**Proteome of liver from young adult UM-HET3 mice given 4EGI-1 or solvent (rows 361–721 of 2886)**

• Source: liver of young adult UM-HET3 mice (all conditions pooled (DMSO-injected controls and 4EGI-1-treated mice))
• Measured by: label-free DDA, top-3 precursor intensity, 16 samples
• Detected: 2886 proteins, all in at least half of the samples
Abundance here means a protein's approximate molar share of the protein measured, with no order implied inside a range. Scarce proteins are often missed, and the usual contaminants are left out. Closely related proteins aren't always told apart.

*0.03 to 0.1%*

| symbol | protein name |
| --- | --- |
| Aadac | Arylacetamide deacetylase |
| Aadat | Kynurenine/alpha-aminoadipate aminotransferase, mitochondrial |
| Aars1 | Alanine--tRNA ligase, cytoplasmic |
| Aass | Alpha-aminoadipic semialdehyde synthase, mitochondrial |
| Abcd3 | ATP-binding cassette sub-family D member 3 |
| Abhd11 | sn-1-specific diacylglycerol lipase ABHD11 |
| Acad11 | Acyl-CoA dehydrogenase family member 11 |
| Acad8 | Isobutyryl-CoA dehydrogenase, mitochondrial |
| Acadvl | Very long-chain specific acyl-CoA dehydrogenase, mitochondrial |
| Acly | ATP-citrate synthase |
| Acnat1 | Acyl-coenzyme A amino acid N-acyltransferase 1 |
| Acot13 | Acyl-coenzyme A thioesterase 13 |
| Acox2 | Peroxisomal acyl-coenzyme A oxidase 2 |
| Acsl5 | Long-chain-fatty-acid--CoA ligase 5 |
| Acsm5 | Acyl-coenzyme A synthetase ACSM5, mitochondrial |
| Acss2 | Acetyl-coenzyme A synthetase, cytoplasmic |
| Actn4 | Alpha-actinin-4 |
| Actr3 | Actin-related protein 3 |
| Acy1 | Aminoacylase-1 |
| Acy3 | N-acyl-aromatic-L-amino acid amidohydrolase (carboxylate-forming) |
| Add1 | Alpha-adducin |
| Adh4 | All-trans-retinol dehydrogenase [NAD(+)] ADH4 |
| Agl | Glycogen debranching enzyme |
| Agxt2 | Alanine--glyoxylate aminotransferase 2, mitochondrial |
| Ahsg | Alpha-2-HS-glycoprotein |
| Ak3 | GTP:AMP phosphotransferase AK3, mitochondrial |
| Akr1c12 | Aldo-keto reductase a |
| Akr1d1 | Aldo-keto reductase family 1 member D1 |
| Aldh1b1 | Aldehyde dehydrogenase X, mitochondrial |
| Aldh5a1 | Succinate-semialdehyde dehydrogenase, mitochondrial |
| Amacr | Alpha-methylacyl-CoA racemase |
| Amdhd1 | Probable imidazolonepropionase |
| Anp32a | Acidic leucine-rich nuclear phosphoprotein 32 family member A |
| Anxa5 | Annexin A5 |
| Aox3 | Aldehyde oxidase 3 |
| Apoc3 | Apolipoprotein C-III |
| Apoe | Apolipoprotein E |
| Apoo | MICOS complex subunit Mic26 |
| Arhgdia | Rho GDP-dissociation inhibitor 1 |
| Asgr2 | Asialoglycoprotein receptor 2 |
| Aspdh | Aspartate dehydrogenase domain-containing protein |
| Atp1a1 | Sodium/potassium-transporting ATPase subunit alpha-1 |
| Atp5me | ATP synthase F(0) complex subunit e, mitochondrial |
| Atp5mg | ATP synthase F(0) complex subunit g, mitochondrial |
| Atp5pb | ATP synthase peripheral stalk subunit b, mitochondrial |
| Bcap31 | B-cell receptor-associated protein 31 |
| Blmh | Bleomycin hydrolase |
| Btf3 | Transcription factor BTF3 |
| Btf3l4 | Transcription factor BTF3 homolog 4 |
| C1qbp | Complement component 1 Q subcomponent-binding protein, mitochondrial |
| Ca2 | Carbonic anhydrase 2 |
| Canx | Calnexin |
| Carhsp1 | Calcium-regulated heat stable protein 1 |
| Cbr1 | Carbonyl reductase [NADPH] 1 |
| Cbs | Cystathionine beta-synthase |
| Cct3 | T-complex protein 1 subunit gamma |
| Cct5 | T-complex protein 1 subunit epsilon |
| Cct8 | T-complex protein 1 subunit theta |
| Cdc42 | Cell division control protein 42 homolog |
| Ceacam1 | Cell adhesion molecule CEACAM1 |
| Cela2a | Chymotrypsin-like elastase family member 2A |
| Ces1e | Carboxylesterase 1E |
| Ces2e | Pyrethroid hydrolase Ces2e |
| Ces2g | Carboxylic ester hydrolase |
| Cisd1 | CDGSH iron-sulfur domain-containing protein 1 |
| Cltc | Clathrin heavy chain 1 |
| Cmbl | Carboxymethylenebutenolidase homolog |
| Coasy | Bifunctional coenzyme A synthase |
| Coq9 | Ubiquinone biosynthesis protein COQ9, mitochondrial |
| Cpt1a | Carnitine O-palmitoyltransferase 1, liver isoform |
| Cpt2 | Carnitine O-palmitoyltransferase 2, mitochondrial |
| Creg1 | Protein CREG1 |
| Crip2 | Cysteine-rich protein 2 |
| Crot | Peroxisomal carnitine O-octanoyltransferase |
| Cryl1 | Lambda-crystallin homolog |
| Cryz | Quinone oxidoreductase |
| Ctsb | Cathepsin B |
| Ctsh | Pro-cathepsin H |
| Ctsz | Cathepsin Z |
| Cyp27a1 | Sterol 26-hydroxylase, mitochondrial |
| Cyp2c50 | Cytochrome P450 2C50 |
| Cyp2d9 | Cytochrome P450 2D9 |
| Cyp2f2 | Cytochrome P450 2F2 |
| Cyp3a11 | Cytochrome P450 3A11 |
| Cyp3a41a | Cytochrome P450 3A41 |
| Dbt | Lipoamide acyltransferase component of branched-chain alpha-keto acid dehydrogenase complex, mitochondrial |
| Dcxr | L-xylulose reductase |
| Ddah1 | N(G),N(G)-dimethylarginine dimethylaminohydrolase 1 |
| Ddi2 | Protein DDI1 homolog 2 |
| Ddost | Dolichyl-diphosphooligosaccharide--protein glycosyltransferase 48 kDa subunit |
| Ddx39b | Spliceosome RNA helicase Ddx39b |
| Decr2 | Peroxisomal 2,4-dienoyl-CoA reductase [(3E)-enoyl-CoA-producing] |
| Derl2 | Derlin-2 |
| Dgat1 | Diacylglycerol O-acyltransferase 1 |
| Dhcr7 | 7-dehydrocholesterol reductase |
| Dhdh | Trans-1,2-dihydrobenzene-1,2-diol dehydrogenase |
| Dhrs1 | Dehydrogenase/reductase SDR family member 1 |
| Dhrs4 | Dehydrogenase/reductase SDR family member 4 |
| Dhtkd1 | 2-oxoadipate dehydrogenase complex component E1 |
| Dlat | Dihydrolipoyllysine-residue acetyltransferase component of pyruvate dehydrogenase complex, mitochondrial |
| Dlst | Dihydrolipoyllysine-residue succinyltransferase component of 2-oxoglutarate dehydrogenase complex, mitochondrial |
| Dpyd | Dihydropyrimidine dehydrogenase [NADP(+)] |
| Dstn | Destrin |
| Dusp3 | Dual specificity protein phosphatase 3 |
| Ech1 | Delta(3,5)-Delta(2,4)-dienoyl-CoA isomerase, mitochondrial |
| Echdc3 | Enoyl-CoA hydratase domain-containing protein 3, mitochondrial |
| Edf1 | Endothelial differentiation-related factor 1 |
| Eif4a1 | Eukaryotic initiation factor 4A-I |
| Eif4b | Eukaryotic translation initiation factor 4B |
| Eif5a | Eukaryotic translation initiation factor 5A-1 |
| Eif6 | Eukaryotic translation initiation factor 6 |
| Elovl5 | Very long chain fatty acid elongase 5 |
| Epb41 | Protein 4.1 |
| Ephx1 | Epoxide hydrolase 1 |
| Ethe1 | Persulfide dioxygenase ETHE1, mitochondrial |
| Faah | Fatty-acid amide hydrolase 1 |
| Fabp2 | Fatty acid-binding protein, intestinal |
| Fahd1 | Oxaloacetate tautomerase FAHD1, mitochondrial |
| Fahd2a | Oxaloacetate tautomerase Fahd2a, mitochondrial |
| Fdps | Farnesyl pyrophosphate synthase |
| Fdx1 | Adrenodoxin, mitochondrial |
| Fga | Fibrinogen alpha chain |
| Fgb | Fibrinogen beta chain |
| Fgg | Fibrinogen gamma chain |
| Fggy | FGGY carbohydrate kinase domain-containing protein |
| Fkbp2 | Peptidyl-prolyl cis-trans isomerase FKBP2 |
| Fmo1 | Flavin-containing monooxygenase 1 |
| Gamt | Guanidinoacetate N-methyltransferase |
| Gapdh | Glyceraldehyde-3-phosphate dehydrogenase |
| Gbe1 | 1,4-alpha-glucan-branching enzyme |
| Gc | Vitamin D-binding protein |
| Gcat | 2-amino-3-ketobutyrate coenzyme A ligase, mitochondrial |
| Gckr | Glucokinase regulatory protein |
| Gclc | Glutamate--cysteine ligase catalytic subunit |
| Gclm | Glutamate--cysteine ligase regulatory subunit |
| Gjb2 | Gap junction beta-2 protein |
| Glod4 | Glyoxalase domain-containing protein 4 |
| Glrx | Glutaredoxin-1 |
| Glyat | Glycine N-acyltransferase |
| Gm4952 | Glycine N-acyltransferase-like protein |
| Gphn | Gephyrin |
| Gpi | Glucose-6-phosphate isomerase |
| Gsta4 | Glutathione S-transferase A4 |
| Gstk1 | Glutathione S-transferase kappa 1 |
| Gstm2 | Glutathione S-transferase Mu 2 |
| Gstm3 | Glutathione S-transferase Mu 3 |
| Gsto1 | Glutathione S-transferase omega-1 |
| Gstt1 | Glutathione S-transferase theta-1 |
| Gstt3 | Glutathione S-transferase theta-3 |
| Gulo | L-gulonolactone oxidase |
| Hagh | Hydroxyacylglutathione hydrolase, mitochondrial |
| Hal | Histidine ammonia-lyase |
| Hao1 | 2-Hydroxyacid oxidase 1 |
| Hdlbp | Vigilin |
| Hmgb1 | High mobility group protein B1 |
| Hnrnpa3 | Heterogeneous nuclear ribonucleoprotein A3 |
| Hnrnpab | Heterogeneous nuclear ribonucleoprotein A/B |
| Hnrnpk | Heterogeneous nuclear ribonucleoprotein K |
| Hnrnpu | Heterogeneous nuclear ribonucleoprotein U |
| Hpx | Hemopexin |
| Hsd17b12 | Very-long-chain 3-oxoacyl-CoA reductase |
| Hsd17b8 | (3R)-3-hydroxyacyl-CoA dehydrogenase |
| Hsdl2 | Hydroxysteroid dehydrogenase-like protein 2 |
| Hsp90aa1 | Heat shock protein HSP 90-alpha |
| Hspa13 | Heat shock 70 kDa protein 13 |
| Hyou1 | Hypoxia up-regulated protein 1 |
| Iah1 | Isoamyl acetate-hydrolyzing esterase 1 homolog |
| Idh2 | Isocitrate dehydrogenase [NADP], mitochondrial |
| Igkc | Immunoglobulin kappa constant |
| Iqgap2 | Ras GTPase-activating-like protein IQGAP2 |
| Isoc2a | Isochorismatase domain-containing protein 2A |
| Keg1 | Glycine N-acyltransferase-like protein Keg1 |
| Kmo | Kynurenine 3-monooxygenase |
| Kng1 | Kininogen-1 |
| Kyat3 | Kynurenine--oxoglutarate transaminase 3 |
| Ldhd | Probable D-lactate dehydrogenase, mitochondrial |
| Lman1 | Protein ERGIC-53 |
| Lrrc59 | Leucine-rich repeat-containing protein 59 |
| Lsr | Lipolysis-stimulated lipoprotein receptor |
| Lypla1 | Acyl-protein thioesterase 1 |
| Macroh2a1 | Core histone macro-H2A.1 |
| Map4 | Microtubule-associated protein 4 |
| Mccc1 | Methylcrotonoyl-CoA carboxylase subunit alpha, mitochondrial |
| Mccc2 | Methylcrotonoyl-CoA carboxylase beta chain, mitochondrial |
| Mcfd2 | Multiple coagulation factor deficiency protein 2 homolog |
| Mgst3 | Glutathione S-transferase 3, mitochondrial |
| Mmut | Methylmalonyl-CoA mutase, mitochondrial |
| Mpc1 | Mitochondrial pyruvate carrier 1 |
| Mpc2 | Mitochondrial pyruvate carrier 2 |
| Mpv17 | Mitochondrial inner membrane protein Mpv17 |
| Msra | Mitochondrial peptide methionine sulfoxide reductase |
| Mtatp8 | ATP synthase F(0) complex subunit 8 |
| Mtch2 | Mitochondrial carrier homolog 2 |
| Mttp | Microsomal triglyceride transfer protein large subunit |
| Mydgf | Myeloid-derived growth factor |
| Myh9 | Myosin-9 |
| Myl12b | Myosin regulatory light chain 12B |
| Myl6 | Myosin light polypeptide 6 |
| Naca | Nascent polypeptide-associated complex subunit alpha, muscle-specific form |
| Naprt | Nicotinate phosphoribosyltransferase |
| Naxe | NAD(P)H-hydrate epimerase |
| Ndufa10 | NADH dehydrogenase [ubiquinone] 1 alpha subcomplex subunit 10, mitochondrial |
| Ndufa7 | NADH dehydrogenase [ubiquinone] 1 alpha subcomplex subunit 7 |
| Ndufa8 | NADH dehydrogenase [ubiquinone] 1 alpha subcomplex subunit 8 |
| Ndufa9 | NADH dehydrogenase [ubiquinone] 1 alpha subcomplex subunit 9, mitochondrial |
| Ndufb11 | NADH dehydrogenase [ubiquinone] 1 beta subcomplex subunit 11, mitochondrial |
| Ndufb5 | NADH dehydrogenase [ubiquinone] 1 beta subcomplex subunit 5, mitochondrial |
| Ndufb9 | NADH dehydrogenase [ubiquinone] 1 beta subcomplex subunit 9 |
| Ndufs1 | NADH-ubiquinone oxidoreductase 75 kDa subunit, mitochondrial |
| Ndufs4 | NADH dehydrogenase [ubiquinone] iron-sulfur protein 4, mitochondrial |
| Ndufs6 | NADH dehydrogenase [ubiquinone] iron-sulfur protein 6, mitochondrial |
| Ndufv1 | NADH dehydrogenase [ubiquinone] flavoprotein 1, mitochondrial |
| Ndufv2 | NADH dehydrogenase [ubiquinone] flavoprotein 2, mitochondrial |
| Nherf1 | Na(+)/H(+) exchange regulatory cofactor NHE-RF1 |
| Nme1 | Nucleoside diphosphate kinase A |
| Nnt | NAD(P) transhydrogenase, mitochondrial |
| Npm1 | Nucleophosmin |
| Nqo2 | Ribosyldihydronicotinamide dehydrogenase [quinone] |
| Nudt7 | Peroxisomal coenzyme A diphosphatase NUDT7 |
| Osbp | Oxysterol-binding protein 1 |
| Ostc | Oligosaccharyltransferase complex subunit OSTC |
| Pa2g4 | Proliferation-associated protein 2G4 |
| Papss2 | Bifunctional 3'-phosphoadenosine 5'-phosphosulfate synthase 2 |
| Pbld2 | Phenazine biosynthesis-like domain-containing protein 2 |
| Pcca | Propionyl-CoA carboxylase alpha chain, mitochondrial |
| Pccb | Propionyl-CoA carboxylase beta chain, mitochondrial |
| Pck1 | Phosphoenolpyruvate carboxykinase, cytosolic [GTP] |
| Pcyt2 | Ethanolamine-phosphate cytidylyltransferase |
| Pdha1 | Pyruvate dehydrogenase E1 component subunit alpha, somatic form, mitochondrial |
| Pdhb | Pyruvate dehydrogenase E1 component subunit beta, mitochondrial |
| Pdia4 | Protein disulfide-isomerase A4 |
| Pgls | 6-phosphogluconolactonase |
| Phyh | Phytanoyl-CoA dioxygenase, peroxisomal |
| Pipox | Peroxisomal sarcosine oxidase |
| Pklr | Pyruvate kinase PKLR |
| Pm20d1 | N-fatty-acyl-amino acid synthase/hydrolase PM20D1 |
| Pnp | Purine nucleoside phosphorylase |
| Pnpo | Pyridoxine-5'-phosphate oxidase |
| Por | NADPH--cytochrome P450 reductase |
| Ppif | Peptidyl-prolyl cis-trans isomerase F, mitochondrial |
| Prdx4 | Peroxiredoxin-4 |
| Prkcsh | Glucosidase 2 subunit beta |
| Prodh | Proline dehydrogenase 1, mitochondrial |
| Psma1 | Proteasome subunit alpha type-1 |
| Psma4 | Proteasome subunit alpha type-4 |
| Psma6 | Proteasome subunit alpha type-6 |
| Psmb10 | Proteasome subunit beta type-10 |
| Psmb4 | Proteasome subunit beta type-4 |
| Psmb6 | Proteasome subunit beta type-6 |
| Psmb7 | Proteasome subunit beta type-7 |
| Psmc1 | 26S proteasome regulatory subunit 4 |
| Ptbp1 | Polypyrimidine tract-binding protein 1 |
| Ptges3 | Prostaglandin E synthase 3 |
| Pura | Transcriptional activator protein Pur-alpha |
| Pzp | Pregnancy zone protein |
| Qprt | Nicotinate-nucleotide pyrophosphorylase [carboxylating] |
| Rab1a | Ras-related protein Rab-1A |
| Rab1b | Ras-related protein Rab-1B |
| Rab7a | Ras-related protein Rab-7a |
| Ran | GTP-binding nuclear protein Ran |
| Rap1b | Ras-related protein Rap-1b |
| Rdx | Radixin |
| Reep6 | Receptor expression-enhancing protein 6 |
| Rmdn3 | Regulator of microtubule dynamics protein 3 |
| Rnh1 | Ribonuclease inhibitor |
| Rpl10a | Large ribosomal subunit protein uL1 |
| Rpl11 | Large ribosomal subunit protein uL5 |
| Rpl14 | Large ribosomal subunit protein eL14 |
| Rpl15 | Large ribosomal subunit protein eL15 |
| Rpl17 | Large ribosomal subunit protein uL22 |
| Rpl23a | Large ribosomal subunit protein uL23 |
| Rpl26 | Large ribosomal subunit protein uL24 |
| Rpl28 | Large ribosomal subunit protein eL28 |
| Rpl30 | Large ribosomal subunit protein eL30 |
| Rpl31 | Large ribosomal subunit protein eL31 |
| Rpl32 | Large ribosomal subunit protein eL32 |
| Rpl35 | Large ribosomal subunit protein uL29 |
| Rpl35a | Large ribosomal subunit protein eL33 |
| Rpl37a | Large ribosomal subunit protein eL43 |
| Rpl39 | Large ribosomal subunit protein eL39 |
| Rpl7 | Large ribosomal subunit protein uL30 |
| Rpl7a | Large ribosomal subunit protein eL8 |
| Rpl8 | Large ribosomal subunit protein uL2 |
| Rpn1 | Dolichyl-diphosphooligosaccharide--protein glycosyltransferase subunit 1 |
| Rpn2 | Dolichyl-diphosphooligosaccharide--protein glycosyltransferase subunit 2 |
| Rps10 | Small ribosomal subunit protein eS10 |
| Rps12 | Small ribosomal subunit protein eS12 |
| Rps13 | Small ribosomal subunit protein uS15 |
| Rps15a | Small ribosomal subunit protein uS8 |
| Rps20 | Small ribosomal subunit protein uS10 |
| Rps26 | Small ribosomal subunit protein eS26 |
| Rps28 | Small ribosomal subunit protein eS28 |
| Rps3a | Small ribosomal subunit protein eS1 |
| Rps4x | Small ribosomal subunit protein eS4 |
| Rps5 | Small ribosomal subunit protein uS7 |
| Rps6 | Small ribosomal subunit protein eS6 |
| Rps9 | Small ribosomal subunit protein uS4 |
| Rrbp1 | Ribosome-binding protein 1 |
| Sar1b | Small COPII coat GTPase SAR1B |
| Sdhc | Succinate dehydrogenase cytochrome b560 subunit, mitochondrial |
| Sec14l4 | SEC14-like protein 4 |
| Sec23a | Protein transport protein Sec23A |
| Sephs2 | Selenide, water dikinase 2 |
| Serbp1 | SERPINE1 mRNA-binding protein 1 |
| Serpina1b | Alpha-1-antitrypsin 1-2 |
| Serpina3k | Serine protease inhibitor A3K |
| Sf3a2 | Splicing factor 3A subunit 2 |
| Shmt2 | Serine hydroxymethyltransferase, mitochondrial |
| Shpk | Sedoheptulokinase |
| Slc10a1 | Hepatic sodium/bile acid cotransporter |
| Slc25a1 | Tricarboxylate transport protein, mitochondrial |
| Slc25a15 | Mitochondrial ornithine transporter 1 |
| Slc25a20 | Mitochondrial carnitine/acylcarnitine carrier protein |
| Slc25a22 | Mitochondrial glutamate carrier 1 |
| Slc38a3 | Sodium-coupled neutral amino acid transporter 3 |
| Snd1 | Staphylococcal nuclease domain-containing protein 1 |
| Srsf3 | Serine/arginine-rich splicing factor 3 |
| Srsf7 | Serine/arginine-rich splicing factor 7 |
| Ssr4 | Translocon-associated protein subunit delta |
| Steap4 | Metalloreductase STEAP4 |
| Stip1 | Stress-induced-phosphoprotein 1 |
| Sucla2 | Succinate--CoA ligase [ADP-forming] subunit beta, mitochondrial |
| Sult1d1 | Sulfotransferase 1 family member D1 |
| Sult2a3 | Sulfotransferase |
| Sult2a8 | Sulfotransferase 2A8 |
| Tardbp | TAR DNA-binding protein 43 |
| Tecr | Very-long-chain enoyl-CoA reductase |
| Tgm2 | Protein-glutamine gamma-glutamyltransferase 2 |
| Tha1 | L-threonine aldolase |
| Tmem256 | Transmembrane protein 256 |
| Tpmt | Thiopurine S-methyltransferase |
| Tpp1 | Tripeptidyl-peptidase 1 |
| Trap1 | Heat shock protein 75 kDa, mitochondrial |
| Ttpa | Alpha-tocopherol transfer protein |
| Tubb2a | Tubulin beta-2A chain |
| Tubb5 | Tubulin beta-5 chain |
| Tubb6 | Tubulin beta-6 chain |
| Txndc5 | Thioredoxin domain-containing protein 5 |
| Uba1 | Ubiquitin-like modifier-activating enzyme 1 |
| Ube2l3 | Ubiquitin-conjugating enzyme E2 L3 |
| Ubqln1 | Ubiquilin-1 |
| Ufm1 | Ubiquitin-fold modifier 1 |
| Ugp2 | UTP--glucose-1-phosphate uridylyltransferase |
| Ugt1a5 | UDP-glucuronosyltransferase |
| Ugt1a6 | UDP-glucuronosyltransferase 1A6 |
| Ugt1a6b | UDP-glucuronosyltransferase |
| Ugt2a3 | UDP-glucuronosyltransferase 2A3 |
| Ugt2b36 | UDP-glucuronosyltransferase |
| Ugt3a2 | UDP-glucuronosyltransferase 3A2 |
| Uqcrb | Cytochrome b-c1 complex subunit 7 |
| Uqcrh | Cytochrome b-c1 complex subunit 6, mitochondrial |
| Uqcrq | Cytochrome b-c1 complex subunit 8 |
| Vapa | Vesicle-associated membrane protein-associated protein A |
| Vapb | Vesicle-associated membrane protein-associated protein B |
| Vdac2 | Non-selective voltage-gated ion channel VDAC2 |
| Vdac3 | Non-selective voltage-gated ion channel VDAC3 |
| Vps26b | Vacuolar protein sorting-associated protein 26B |
| Xylb | Xylulose kinase |
| Ybx1 | Y-box-binding protein 1 |
| Ywhae | 14-3-3 protein epsilon |
| Ywhaz | 14-3-3 protein zeta/delta |